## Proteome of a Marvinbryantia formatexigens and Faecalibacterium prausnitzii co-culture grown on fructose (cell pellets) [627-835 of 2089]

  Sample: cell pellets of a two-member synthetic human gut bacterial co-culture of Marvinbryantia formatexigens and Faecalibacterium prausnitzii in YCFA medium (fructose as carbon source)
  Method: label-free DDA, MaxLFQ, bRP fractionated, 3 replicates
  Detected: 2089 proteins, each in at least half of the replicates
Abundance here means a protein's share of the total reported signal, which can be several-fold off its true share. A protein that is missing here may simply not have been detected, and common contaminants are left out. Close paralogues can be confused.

  EET59507.1 – putative homoserine kinase from Marvinbryantia formatexigens [0.023%]
  EET59807.1 – YqeY-like protein from Marvinbryantia formatexigens [0.023%]
  WP_099357217.1 – ABC transporter permease from Faecalibacterium prausnitzii [0.023%]
  WP_005920501.1 – 50S ribosomal protein L33 [0.022%]
  WP_035395067.1 – ATP-dependent chaperone ClpB from Faecalibacterium prausnitzii [0.022%]
  WP_005929272.1 – dihydroorotate dehydrogenase from Faecalibacterium prausnitzii [0.022%]
  EET60660.1 – dTDP-glucose 4,6-dehydratase from Marvinbryantia formatexigens [0.022%]
  WP_005929631.1 – hypothetical protein from Faecalibacterium prausnitzii [0.022%, detected in 2 of 3]
  WP_005932709.1 – hypothetical protein from Faecalibacterium prausnitzii [0.022%]
  WP_005931764.1 – bifunctional phosphopantothenoylcysteine decarboxylase/phosphopantothenate--cysteine ligase CoaBC from Faecalibacterium prausnitzii [0.022%]
  EET59792.1 – L-arabinose isomerase from Marvinbryantia formatexigens [0.022%]
  WP_035395010.1 – DegV family protein from Faecalibacterium prausnitzii [0.022%]
  WP_035394158.1 – glycosidase from Faecalibacterium prausnitzii [0.022%]
  WP_005928475.1 – aminotransferase class I/II-fold pyridoxal phosphate-dependent enzyme from Faecalibacterium prausnitzii [0.022%]
  WP_005932955.1 – aminoglycoside phosphotransferase family protein from Faecalibacterium prausnitzii [0.022%]
  WP_005928402.1 – peptide chain release factor 3 from Faecalibacterium prausnitzii [0.022%]
  WP_035393587.1 – molecular chaperone HtpG from Faecalibacterium prausnitzii [0.022%]
  WP_005929072.1 – magnesium transporter from Faecalibacterium prausnitzii [0.022%]
  EET60598.1 – putative rod shape-determining protein Mbl from Marvinbryantia formatexigens [0.022%]
  EET60042.1 – peptide deformylase from Marvinbryantia formatexigens [0.022%]
  EET58236.1 – Creatinase from Marvinbryantia formatexigens [0.021%]
  EET61052.1 – DAK2 domain fusion protein YloV from Marvinbryantia formatexigens [0.021%]
  EET61454.1 – carbamoyl-phosphate synthase, large subunit from Marvinbryantia formatexigens [0.021%]
  WP_035393384.1 – flavodoxin family protein from Faecalibacterium prausnitzii [0.021%]
  WP_035394227.1 – YicC family protein from Faecalibacterium prausnitzii [0.021%]
  EET60176.1 – ribosomal protein S20 from Marvinbryantia formatexigens [0.021%]
  WP_005934429.1 – N-acetylneuraminate lyase from Faecalibacterium prausnitzii [0.021%]
  EET61014.1 – phosphoserine transaminase from Marvinbryantia formatexigens [0.021%]
  WP_098923798.1 – ATP synthase F1 subunit gamma from Faecalibacterium prausnitzii [0.021%]
  WP_035394253.1 – amidohydrolase from Faecalibacterium prausnitzii [0.021%]
  EET61126.1 – ornithine carbamoyltransferase from Marvinbryantia formatexigens [0.021%]
  WP_005931904.1 – molybdopterin-binding protein from Faecalibacterium prausnitzii [0.021%]
  WP_005929155.1 – YidC/Oxa1 family membrane protein insertase from Faecalibacterium prausnitzii [0.02%]
  EET62820.1 – kinase, PfkB family from Marvinbryantia formatexigens [0.02%]
  EET62963.1 – trigger factor from Marvinbryantia formatexigens [0.02%]
  EET60581.1 – 2-C-methyl-D-erythritol 4-phosphate cytidylyltransferase from Marvinbryantia formatexigens [0.02%]
  WP_005929278.1 – dihydroorotase from Faecalibacterium prausnitzii [0.02%]
  WP_147585143.1 – glutamate synthase large subunit from Faecalibacterium prausnitzii [0.02%]
  EET60705.1 – hypothetical protein BRYFOR_07167 from Marvinbryantia formatexigens [0.02%]
  WP_005932279.1 – aldose 1-epimerase family protein from Faecalibacterium prausnitzii [0.02%]
  EET59256.1 – glycogen/starch synthase, ADP-glucose type from Marvinbryantia formatexigens [0.02%]
  EET59263.1 – Fe-S iron-sulfur cluster assembly protein, NifU family from Marvinbryantia formatexigens [0.02%]
  WP_005930069.1 – 16S rRNA (cytosine(1402)-N(4))-methyltransferase RsmH from Faecalibacterium prausnitzii [0.02%]
  WP_005934618.1 – TIGR01440 family protein from Faecalibacterium prausnitzii [0.02%]
  EET62893.1 – aminopeptidase I zinc metalloprotease (M18) from Marvinbryantia formatexigens [0.02%]
  WP_005931919.1 – hypothetical protein from Faecalibacterium prausnitzii [0.02%]
  WP_005934623.1 – ABC transporter ATP-binding protein from Faecalibacterium prausnitzii [0.02%]
  WP_005930275.1 – F0F1 ATP synthase subunit B from Faecalibacterium prausnitzii [0.02%]
  WP_005934819.1 – MFS transporter from Faecalibacterium prausnitzii [0.02%]
  EET59161.1 – hypothetical protein BRYFOR_08875 from Marvinbryantia formatexigens [0.02%]
  EET61100.1 – nitroreductase family protein from Marvinbryantia formatexigens [0.02%]
  EET59791.1 – carbohydrate kinase, FGGY family protein from Marvinbryantia formatexigens [0.02%]
  EET59387.1 – kinase, PfkB family from Marvinbryantia formatexigens [0.02%]
  WP_005935435.1 – hypothetical protein from Faecalibacterium prausnitzii [0.02%]
  EET62370.1 – hypothetical protein BRYFOR_05403 from Marvinbryantia formatexigens [0.02%]
  WP_005935167.1 – hypothetical protein from Faecalibacterium prausnitzii [0.02%]
  EET60014.1 – glycine--tRNA ligase from Marvinbryantia formatexigens [0.02%]
  EET60823.1 – hypothetical protein BRYFOR_07286 from Marvinbryantia formatexigens [0.02%]
  EET60949.1 – RecA protein from Marvinbryantia formatexigens [0.02%]
  WP_005932740.1 – pantetheine-phosphate adenylyltransferase from Faecalibacterium prausnitzii [0.02%]
  WP_035393994.1 – adenylosuccinate lyase from Faecalibacterium prausnitzii [0.02%]
  WP_005931440.1 – gluconate 5-dehydrogenase from Faecalibacterium prausnitzii [0.02%]
  WP_097771883.1 – CTP synthase from Faecalibacterium prausnitzii [0.019%]
  WP_097771969.1 – polyprenyl synthetase family protein from Faecalibacterium prausnitzii [0.019%]
  WP_005929611.1 – histidine phosphatase family protein from Faecalibacterium prausnitzii [0.019%]
  EET61672.1 – CO dehydrogenase/acetyl-CoA synthase delta subunit from Marvinbryantia formatexigens [0.019%]
  WP_035394034.1 – rRNA pseudouridine synthase from Faecalibacterium prausnitzii [0.019%]
  WP_005930078.1 – 16S rRNA (guanine(966)-N(2))-methyltransferase RsmD from Faecalibacterium prausnitzii [0.019%]
  WP_099357181.1 – threonine synthase from Faecalibacterium prausnitzii [0.019%]
  WP_035394613.1 – response regulator transcription factor from Faecalibacterium prausnitzii [0.019%]
  WP_005934242.1 – Gfo/Idh/MocA family oxidoreductase from Faecalibacterium prausnitzii [0.019%]
  WP_098924759.1 – ABC transporter permease from Faecalibacterium prausnitzii [0.019%]
  WP_005934912.1 – 50S ribosomal protein L29 from Faecalibacterium prausnitzii [0.019%]
  EET62660.1 – Alpha-L-arabinofuranosidase domain protein from Marvinbryantia formatexigens [0.019%]
  EET62808.1 – mannonate dehydratase from Marvinbryantia formatexigens [0.019%]
  WP_005932320.1 – YhcH/YjgK/YiaL family protein from Faecalibacterium prausnitzii [0.019%]
  WP_005934712.1 – tRNA (guanosine(46)-N7)-methyltransferase TrmB from Faecalibacterium prausnitzii [0.019%]
  WP_005929169.1 – 16S rRNA (guanine(527)-N(7))-methyltransferase RsmG from Faecalibacterium prausnitzii [0.019%]
  EET62521.1 – hypothetical protein BRYFOR_05556 from Marvinbryantia formatexigens [0.019%]
  WP_005930131.1 – SPFH domain-containing protein from Faecalibacterium prausnitzii [0.019%]
  EET58417.1 – DNA-binding protein, YbaB/EbfC family from Marvinbryantia formatexigens [0.019%]
  EET60021.1 – purine nucleoside phosphorylase from Marvinbryantia formatexigens [0.019%]
  EET58887.1 – serine--tRNA ligase from Marvinbryantia formatexigens [0.019%]
  EET62888.1 – SH3 domain protein from Marvinbryantia formatexigens [0.019%]
  EET62640.1 – hypothetical protein BRYFOR_05675 from Marvinbryantia formatexigens [0.019%]
  WP_005934646.1 – twin-arginine translocase TatA/TatE family subunit from Faecalibacterium prausnitzii [0.019%]
  WP_099357187.1 – uracil-xanthine permease from Faecalibacterium prausnitzii [0.019%]
  EET62752.1 – alpha amylase, catalytic domain protein from Marvinbryantia formatexigens [0.019%]
  EET61673.1 – corrinoid/iron-sulfur protein small subunit from Marvinbryantia formatexigens [0.018%]
  WP_005935679.1 – glycogen/starch/alpha-glucan family phosphorylase from Faecalibacterium prausnitzii [0.018%]
  WP_005933702.1 – transcription antitermination factor NusB from Faecalibacterium prausnitzii [0.018%]
  WP_035394990.1 – U32 family peptidase from Faecalibacterium prausnitzii [0.018%]
  WP_005931468.1 – altronate dehydratase from Faecalibacterium prausnitzii [0.018%]
  EET60673.1 – MTA/SAH nucleosidase from Marvinbryantia formatexigens [0.018%]
  WP_005934750.1 – flavodoxin from Faecalibacterium prausnitzii [0.018%]
  WP_035393763.1 – hypothetical protein from Faecalibacterium prausnitzii [0.018%]
  WP_005934901.1 – preprotein translocase subunit SecY from Faecalibacterium prausnitzii [0.018%]
  EET60953.1 – oxidoreductase, NAD-binding domain protein from Marvinbryantia formatexigens [0.018%]
  WP_005932969.1 – agmatinase from Faecalibacterium prausnitzii [0.018%]
  WP_005934620.1 – YggS family pyridoxal phosphate-dependent enzyme from Faecalibacterium prausnitzii [0.018%]
  WP_035394473.1 – alpha-glucosidase from Faecalibacterium prausnitzii [0.018%]
  WP_005929139.1 – chromosomal replication initiator protein DnaA [0.018%]
  EET58400.1 – ribosomal protein S6 from Marvinbryantia formatexigens [0.018%]
  WP_005932368.1 – methylglyoxal synthase from Faecalibacterium prausnitzii [0.018%]
  EET58271.1 – phosphoglucosamine mutase, partial from Marvinbryantia formatexigens [0.018%]
  WP_005932877.1 – Hsp33 family molecular chaperone HslO from Faecalibacterium prausnitzii [0.018%]
  WP_005928905.1 – hypothetical protein from Faecalibacterium prausnitzii [0.018%, detected in 2 of 3]
  WP_005930258.1 – ATP synthase F1 subunit epsilon from Faecalibacterium prausnitzii [0.018%]
  EET62533.1 – carbamate kinase from Marvinbryantia formatexigens [0.018%]
  EET59618.1 – sortase B signal domain, QVPTGV class from Marvinbryantia formatexigens [0.018%]
  EET60219.1 – response regulator receiver domain protein from Marvinbryantia formatexigens [0.018%]
  WP_005929274.1 – dihydroorotate dehydrogenase electron transfer subunit from Faecalibacterium prausnitzii [0.018%]
  EET61917.1 – threonine--tRNA ligase from Marvinbryantia formatexigens [0.017%]
  EET61767.1 – competence/damage-inducible domain protein CinA from Marvinbryantia formatexigens [0.017%]
  EET60909.1 – trypsin from Marvinbryantia formatexigens [0.017%]
  EET59004.1 – conserved hypothetical protein TIGR03905 from Marvinbryantia formatexigens [0.017%]
  WP_005935175.1 – DegV family protein from Faecalibacterium prausnitzii [0.017%]
  EET60707.1 – propanediol utilization protein PduL from Marvinbryantia formatexigens [0.017%]
  WP_005930955.1 – transglutaminase domain-containing protein from Faecalibacterium prausnitzii [0.017%]
  EET62165.1 – methionine adenosyltransferase from Marvinbryantia formatexigens [0.017%]
  WP_005935899.1 – cell division protein FtsK from Faecalibacterium prausnitzii [0.017%]
  EET62600.1 – ATP synthase F1, gamma subunit from Marvinbryantia formatexigens [0.017%]
  EET62896.1 – hypothetical protein BRYFOR_05247 from Marvinbryantia formatexigens [0.017%]
  EET62623.1 – ABC transporter, permease protein from Marvinbryantia formatexigens [0.017%]
  WP_035394393.1 – di-trans,poly-cis-decaprenylcistransferase from Faecalibacterium prausnitzii [0.017%]
  EET58556.1 – dihydropteroate synthase from Marvinbryantia formatexigens [0.017%]
  WP_035393566.1 – DeoR/GlpR transcriptional regulator from Faecalibacterium prausnitzii [0.017%]
  WP_005934353.1 – ribosome biogenesis GTPase YlqF from Faecalibacterium prausnitzii [0.017%]
  WP_005934826.1 – NAD(P)/FAD-dependent oxidoreductase from Faecalibacterium prausnitzii [0.017%]
  EET61699.1 – hypothetical protein BRYFOR_06382 from Marvinbryantia formatexigens [0.017%]
  WP_005934701.1 – response regulator transcription factor from Faecalibacterium prausnitzii [0.017%]
  WP_005933461.1 – RNA-binding S4 domain-containing protein from Faecalibacterium prausnitzii [0.017%]
  WP_005929308.1 – (d)CMP kinase from Faecalibacterium prausnitzii [0.017%]
  EET58235.1 – translation elongation factor P from Marvinbryantia formatexigens [0.017%]
  EET59508.1 – homoserine dehydrogenase from Marvinbryantia formatexigens [0.017%]
  WP_005934650.1 – DJ-1/PfpI family protein from Faecalibacterium prausnitzii [0.017%]
  WP_035393175.1 – 1-acyl-sn-glycerol-3-phosphate acyltransferase from Faecalibacterium prausnitzii [0.017%]
  EET59558.1 – toxic anion resistance protein TelA from Marvinbryantia formatexigens [0.017%]
  WP_005930172.1 – hypothetical protein from Faecalibacterium prausnitzii [0.017%]
  EET59399.1 – acetolactate synthase, small subunit from Marvinbryantia formatexigens [0.017%]
  WP_099357279.1 – molecular chaperone DnaK from Faecalibacterium prausnitzii [0.017%]
  EET60083.1 – aspartate--tRNA ligase from Marvinbryantia formatexigens [0.017%]
  EET62351.1 – putative Glutamate-1-semialdehyde 2,1-aminomutase from Marvinbryantia formatexigens [0.017%]
  WP_005936485.1 – glycosyltransferase family 2 protein from Faecalibacterium prausnitzii [0.017%]
  WP_082210810.1 – trigger factor from Faecalibacterium prausnitzii [0.016%]
  EET62597.1 – hypothetical protein BRYFOR_05632 from Marvinbryantia formatexigens [0.016%]
  EET62203.1 – ABC transporter, substrate-binding protein, family 5 from Marvinbryantia formatexigens [0.016%]
  EET61451.1 – ABC transporter, ATP-binding protein from Marvinbryantia formatexigens [0.016%]
  CS4B02G069300.1 [0.016%]
  EET59775.1 – cysteine--tRNA ligase from Marvinbryantia formatexigens [0.016%]
  EET62222.1 – EDD domain protein, DegV family from Marvinbryantia formatexigens [0.016%]
  WP_005934477.1 – 6-phosphofructokinase from Faecalibacterium prausnitzii [0.016%]
  EET59930.1 – transcription termination/antitermination factor NusG from Marvinbryantia formatexigens [0.016%]
  WP_035393258.1 – putative manganese-dependent inorganic diphosphatase from Faecalibacterium prausnitzii [0.016%]
  EET62664.1 – arabinose-binding protein from Marvinbryantia formatexigens [0.016%]
  EET61125.1 – hypothetical protein BRYFOR_06770 from Marvinbryantia formatexigens [0.016%]
  WP_005932913.1 – tRNA 4-thiouridine(8) synthase ThiI from Faecalibacterium prausnitzii [0.016%]
  EET62718.1 – peptidase T from Marvinbryantia formatexigens [0.016%]
  WP_005932926.1 – DegV family protein from Faecalibacterium prausnitzii [0.016%]
  EET58513.1 – 3-deoxy-7-phosphoheptulonate synthase from Marvinbryantia formatexigens [0.016%]
  EET62678.1 – acetyl-CoA carboxylase, carboxyl transferase, alpha subunit from Marvinbryantia formatexigens [0.016%]
  EET58229.1 – basic membrane protein from Marvinbryantia formatexigens [0.016%]
  WP_005932916.1 – preprotein translocase subunit SecA from Faecalibacterium prausnitzii [0.016%]
  EET60123.1 – preprotein translocase, SecY subunit from Marvinbryantia formatexigens [0.016%]
  WP_005934879.1 – aspartate--ammonia ligase from Faecalibacterium prausnitzii [0.016%]
  WP_035393208.1 – acetylornithine/succinylornithine family transaminase from Faecalibacterium prausnitzii [0.016%]
  WP_005932387.1 – hypothetical protein from Faecalibacterium prausnitzii [0.016%]
  EET62838.1 – ABC transporter, solute-binding protein from Marvinbryantia formatexigens [0.016%]
  EET59392.1 – LPXTG-motif cell wall anchor domain protein from Marvinbryantia formatexigens [0.016%]
  WP_005931883.1 – NADH:flavin oxidoreductase from Faecalibacterium prausnitzii [0.016%]
  EET60644.1 – ATP-dependent Clp protease, ATP-binding subunit ClpX from Marvinbryantia formatexigens [0.016%]
  EET62362.1 – GTP-sensing transcriptional pleiotropic repressor CodY from Marvinbryantia formatexigens [0.016%]
  EET59612.1 – phosphopentomutase from Marvinbryantia formatexigens [0.016%]
  WP_005934198.1 – arginine repressor ArgR from Faecalibacterium prausnitzii [0.016%]
  WP_005932816.1 – ABC transporter ATP-binding protein from Faecalibacterium prausnitzii [0.015%]
  EET61754.1 – glucosamine-6-phosphate deaminase from Marvinbryantia formatexigens [0.015%]
  WP_005936545.1 – hypothetical protein from Faecalibacterium prausnitzii [0.015%]
  WP_035393512.1 – C40 family peptidase from Faecalibacterium prausnitzii [0.015%]
  EET62620.1 – alpha amylase, catalytic domain protein from Marvinbryantia formatexigens [0.015%]
  WP_005932353.1 – rod shape-determining protein from Faecalibacterium prausnitzii [0.015%]
  WP_005934693.1 – DUF1015 domain-containing protein from Faecalibacterium prausnitzii [0.015%]
  EET61011.1 – dihydroxy-acid dehydratase from Marvinbryantia formatexigens [0.015%]
  WP_005934709.1 – 4-alpha-glucanotransferase from Faecalibacterium prausnitzii [0.015%]
  WP_005934239.1 – sugar phosphate isomerase/epimerase from Faecalibacterium prausnitzii [0.015%]
  EET60647.1 – cell envelope-like function transcriptional attenuator common domain protein from Marvinbryantia formatexigens [0.015%]
  EET58624.1 – putative transcription termination factor NusA from Marvinbryantia formatexigens [0.015%]
  WP_005932019.1 – hypothetical protein from Faecalibacterium prausnitzii [0.015%]
  EET58256.1 – glucose-1-phosphate adenylyltransferase, GlgD subunit from Marvinbryantia formatexigens [0.015%]
  EET60175.1 – hypothetical protein BRYFOR_07735 from Marvinbryantia formatexigens [0.015%]
  EET60661.1 – dTDP-4-dehydrorhamnose reductase from Marvinbryantia formatexigens [0.015%]
  WP_005930495.1 – galactokinase from Faecalibacterium prausnitzii [0.015%]
  EET58815.1 – ABC transporter, ATP-binding protein from Marvinbryantia formatexigens [0.015%]
  EET61827.1 – adenylosuccinate lyase from Marvinbryantia formatexigens [0.015%]
  WP_035393272.1 – flagellar protein FliT from Faecalibacterium prausnitzii [0.015%]
  WP_035395013.1 – UDP-N-acetylglucosamine 1-carboxyvinyltransferase from Faecalibacterium prausnitzii [0.015%]
  WP_005929448.1 – hypothetical protein from Faecalibacterium prausnitzii [0.015%]
  WP_005934937.1 – redox-sensing transcriptional repressor Rex from Faecalibacterium prausnitzii [0.015%]
  EET59314.1 – homoserine dehydrogenase from Marvinbryantia formatexigens [0.015%]
  EET61710.1 – ribosomal protein L32 from Marvinbryantia formatexigens [0.015%, detected in 2 of 3]
  WP_005933531.1 – hypothetical protein from Faecalibacterium prausnitzii [0.015%]
  WP_005932761.1 – molybdopterin-dependent oxidoreductase from Faecalibacterium prausnitzii [0.015%]
  WP_005934858.1 – ATP-dependent Clp protease ATP-binding subunit from Faecalibacterium prausnitzii [0.015%]
  WP_005936124.1 – DEAD/DEAH box helicase from Faecalibacterium prausnitzii [0.015%]
  EET58392.1 – 4Fe-4S binding domain protein from Marvinbryantia formatexigens [0.015%]
  WP_005928470.1 – FAD-dependent oxidoreductase from Faecalibacterium prausnitzii [0.015%]
  EET62917.1 – ribose-phosphate diphosphokinase from Marvinbryantia formatexigens [0.015%]
  WP_005929018.1 – galactose mutarotase from Faecalibacterium prausnitzii [0.015%]
  EET62603.1 – ATP synthase F0, B subunit from Marvinbryantia formatexigens [0.015%]
  EET58651.1 – sugar-binding domain protein from Marvinbryantia formatexigens [0.014%]